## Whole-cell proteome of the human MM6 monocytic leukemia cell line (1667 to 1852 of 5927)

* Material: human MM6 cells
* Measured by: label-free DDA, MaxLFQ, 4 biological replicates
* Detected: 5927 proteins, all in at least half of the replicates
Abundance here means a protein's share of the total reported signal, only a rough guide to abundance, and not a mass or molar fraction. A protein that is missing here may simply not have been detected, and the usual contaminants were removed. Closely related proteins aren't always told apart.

1667. VAPB [O95292] [94 ppm]
1668. RPL37A [M0R2L6] [94 ppm]
1669. SART3 [Q15020] [94 ppm]
1670. REEP5 [Q00765] [94 ppm]
1671. PTPN11 [Q06124] [94 ppm]
1672. ABHD14B [Q96IU4] [94 ppm]
1673. ZW10 [O43264] [94 ppm]
1674. CRYZ [Q08257] [94 ppm]
1675. RPL7L1 [Q6DKI1] [94 ppm]
1676. PGP [A6NDG6] [94 ppm]
1677. DAP3 [P51398] [94 ppm]
1678. MRPL38 [Q96DV4] [93 ppm]
1679. CSTF3 [Q12996] [93 ppm]
1680. DEF6 [Q9H4E7] [93 ppm]
1681. KIF2A [O00139] [93 ppm]
1682. HSPA14 [Q0VDF9] [93 ppm]
1683. ISG20L2 [Q9H9L3] [92 ppm]
1684. PUM1 [Q14671] [92 ppm]
1685. FSCN1 [Q16658] [92 ppm]
1686. PDE12 [Q6L8Q7] [92 ppm]
1687. TRRAP [Q9Y4A5] [92 ppm]
1688. GAR1 [Q9NY12] [92 ppm]
1689. NOSIP [Q9Y314] [92 ppm]
1690. QKI [Q96PU8] [92 ppm]
1691. RRS1 [Q15050] [92 ppm]
1692. ACOX1 [Q15067] [92 ppm]
1693. SNRPC [P09234] [92 ppm]
1694. EIF2B1 [Q14232] [92 ppm]
1695. SLC25A1 [P53007] [92 ppm]
1696. STAU1 [O95793] [92 ppm]
1697. IKZF1 [Q13422] [92 ppm]
1698. ALCAM [Q13740] [92 ppm]
1699. INTS3 [Q68E01] [92 ppm]
1700. VPS25 [Q9BRG1] [91 ppm]
1701. GPS1 [Q13098] [91 ppm]
1702. PRPF31 [Q8WWY3] [91 ppm]
1703. MRPS22 [P82650] [91 ppm]
1704. ACTR1A [P61163] [91 ppm]
1705. ATP6V1G1 [O75348] [91 ppm]
1706. GNL1 [P36915] [91 ppm]
1707. ARHGAP15 [Q53QZ3] [91 ppm]
1708. RECQL [P46063] [91 ppm]
1709. MT-CO2 [P00403] [91 ppm]
1710. RPAP3 [Q9H6T3] [91 ppm]
1711. PITPNB [P48739] [91 ppm]
1712. DOK3 [Q7L591] [90 ppm]
1713. RNASET2 [O00584] [90 ppm]
1714. ADD1 [P35611] [90 ppm]
1715. GNB4 [Q9HAV0] [90 ppm]
1716. SRI [P30626] [90 ppm]
1717. SLC16A1 [P53985] [90 ppm]
1718. GPD1L [Q8N335] [90 ppm]
1719. SNRPE [P62304] [90 ppm]
1720. NDUFA5 [Q16718] [90 ppm]
1721. PYGB [P11216] [89 ppm]
1722. FAM98B [Q52LJ0] [89 ppm]
1723. TMEM214 [Q6NUQ4] [89 ppm]
1724. WAPL [Q7Z5K2] [89 ppm]
1725. CSTF2T [Q9H0L4] [89 ppm]
1726. FKBP8 [Q14318] [89 ppm]
1727. OXA1L [Q15070] [89 ppm]
1728. ADAM10 [O14672] [89 ppm]
1729. NUDCD1 [Q96RS6] [89 ppm]
1730. TUBA1C [Q9BQE3] [89 ppm]
1731. DDX56 [Q9NY93] [89 ppm]
1732. GOLGA2 [Q08379] [89 ppm]
1733. ARMC6 [Q6NXE6] [89 ppm]
1734. SH3GLB1 [Q9Y371] [88 ppm]
1735. ADI1 [Q9BV57] [88 ppm]
1736. PPIE [Q9UNP9] [88 ppm]
1737. S100A12 [P80511] [88 ppm]
1738. UTP20 [O75691] [88 ppm]
1739. PHPT1 [Q9NRX4] [88 ppm]
1740. JMJD1C [Q15652] [88 ppm]
1741. LAIR1 [Q6GTX8] [88 ppm]
1742. PPP1R12A [O14974] [87 ppm]
1743. VPS52 [Q8N1B4] [87 ppm]
1744. SETX [Q7Z333] [87 ppm]
1745. THYN1 [Q9P016] [87 ppm]
1746. TBC1D5 [Q92609] [87 ppm]
1747. PSMB5 [P28074] [87 ppm]
1748. VTA1 [Q9NP79] [87 ppm]
1749. DIDO1 [Q9BTC0] [87 ppm]
1750. IRF2BP1 [Q8IU81] [86 ppm]
1751. ETHE1 [O95571] [86 ppm]
1752. CZIB [Q9NWV4] [86 ppm]
1753. GGCT [O75223] [86 ppm]
1754. EPS15L1 [Q9UBC2] [86 ppm]
1755. PPIL1 [Q9Y3C6] [86 ppm]
1756. NOL6 [Q9H6R4] [86 ppm]
1757. ZNF598 [Q86UK7] [86 ppm]
1758. PAPSS1 [O43252] [86 ppm]
1759. TOR1AIP2 [Q8NFQ8] [86 ppm]
1760. STXBP5 [Q5T5C0] [86 ppm]
1761. YKT6 [O15498] [86 ppm]
1762. HNRNPH2 [P55795] [86 ppm]
1763. PRCP [P42785] [85 ppm]
1764. POLDIP3 [Q9BY77] [85 ppm]
1765. DHX36 [Q9H2U1] [85 ppm]
1766. SLC25A13 [Q9UJS0] [85 ppm]
1767. POFUT1 [Q9H488] [85 ppm]
1768. DNAJC11 [Q9NVH1] [85 ppm]
1769. GTF3C1 [Q12789] [85 ppm]
1770. UBR5 [O95071] [85 ppm]
1771. UBA5 [Q9GZZ9] [85 ppm]
1772. ROCK2 [O75116] [85 ppm]
1773. ARID3A [Q99856] [85 ppm]
1774. MRPS9 [P82933] [85 ppm]
1775. RBM15 [Q96T37] [85 ppm]
1776. CLIC4 [Q9Y696] [85 ppm]
1777. RPE [Q96AT9] [85 ppm]
1778. NDUFA4 [O00483] [85 ppm]
1779. PCK2 [Q16822] [85 ppm]
1780. SLC25A24 [Q6NUK1] [85 ppm]
1781. STOM [P27105] [85 ppm]
1782. NIPSNAP2 [O75323] [84 ppm]
1783. UBQLN4 [Q9NRR5] [84 ppm]
1784. TIMM9 [Q9Y5J7] [84 ppm]
1785. MOV10 [Q9HCE1] [84 ppm]
1786. PKN1 [Q16512] [84 ppm]
1787. CCDC22 [O60826] [84 ppm]
1788. SNX6 [Q9UNH7] [84 ppm]
1789. GTF2F2 [P13984] [84 ppm]
1790. PDLIM5 [Q96HC4] [84 ppm]
1791. GOLPH3 [Q9H4A6] [84 ppm]
1792. EDC3 [Q96F86] [83 ppm]
1793. PPP4R2 [Q9NY27] [83 ppm]
1794. TMEM109 [Q9BVC6] [83 ppm]
1795. PEX14 [O75381] [83 ppm]
1796. KDM3B [Q7LBC6] [83 ppm]
1797. PBRM1 [Q86U86] [83 ppm]
1798. POLR1B [Q9H9Y6] [83 ppm]
1799. PBDC1 [Q9BVG4] [83 ppm]
1800. LSM14A [Q8ND56] [83 ppm]
1801. PSMD9 [O00233] [83 ppm]
1802. GPX4 [P36969] [83 ppm]
1803. CDK12 [Q9NYV4] [83 ppm]
1804. CYB5A [P00167] [83 ppm]
1805. CPD [O75976] [83 ppm]
1806. ARMT1 [Q9H993] [83 ppm]
1807. EIF4G3 [O43432] [83 ppm]
1808. KIF4A [O95239] [83 ppm]
1809. AARS2 [Q5JTZ9] [83 ppm]
1810. CRTAP [O75718] [83 ppm]
1811. NDE1 [Q9NXR1] [83 ppm]
1812. PPIG [Q13427] [82 ppm]
1813. TRMT112 [Q9UI30] [82 ppm]
1814. STK24 [Q9Y6E0] [82 ppm]
1815. HDAC2 [Q92769] [82 ppm]
1816. LAMTOR5 [O43504] [82 ppm]
1817. NUCB1 [Q02818] [82 ppm]
1818. BOD1L1 [Q8NFC6] [82 ppm]
1819. CARM1 [Q86X55] [82 ppm]
1820. PPP2R1B [P30154] [82 ppm]
1821. CTSS [P25774] [82 ppm]
1822. PLCG1 [P19174] [82 ppm]
1823. RTF1 [Q92541] [82 ppm]
1824. RRM2 [P31350] [82 ppm]
1825. TP53 [P04637] [82 ppm]
1826. POLRMT [O00411] [82 ppm]
1827. DNAJC13 [O75165] [82 ppm]
1828. STRN [O43815] [81 ppm]
1829. PSME4 [Q14997] [81 ppm]
1830. INF2 [Q27J81] [81 ppm]
1831. MAD2L1 [Q13257] [81 ppm]
1832. CYB5B [O43169] [81 ppm]
1833. TSFM [P43897] [81 ppm]
1834. NDUFAF4 [Q9P032] [81 ppm]
1835. NCSTN [Q92542] [81 ppm]
1836. ETFDH [Q16134] [81 ppm]
1837. CPNE1 [Q99829] [81 ppm]
1838. PPP1R8 [Q12972] [81 ppm]
1839. MCTS1 [Q9ULC4] [81 ppm]
1840. MEF2D [Q14814] [81 ppm]
1841. PML [P29590] [81 ppm]
1842. GCLM [P48507] [81 ppm]
1843. LSM6 [P62312] [81 ppm]
1844. RASA3 [Q14644] [81 ppm]
1845. DYNLL1 [P63167] [81 ppm]
1846. VPS29 [Q9UBQ0] [81 ppm]
1847. LIG1 [P18858] [81 ppm]
1848. GOLGA3 [Q08378] [81 ppm]
1849. PAF1 [Q8N7H5] [81 ppm]
1850. SEC11A [P67812] [81 ppm]
1851. ACY1 [Q03154] [81 ppm]
1852. SCPEP1 [Q9HB40] [81 ppm]